Aconitate hydratase (Tc00.1047053511277.290), Trypanosoma cruzi

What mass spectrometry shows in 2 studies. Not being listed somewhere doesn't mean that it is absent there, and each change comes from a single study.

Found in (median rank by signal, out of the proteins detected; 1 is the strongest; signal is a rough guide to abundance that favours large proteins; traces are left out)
- epimastigotes  rank 140 of 7500 (1 study)
- trypomastigotes  rank 140 of 3400 (1 study)
- amastigotes  rank 170 of 4700 (1 study)
- cultured cells  rank 220 of 1900 (1 study)
- cultured cells  rank 340 of 1900 (1 study)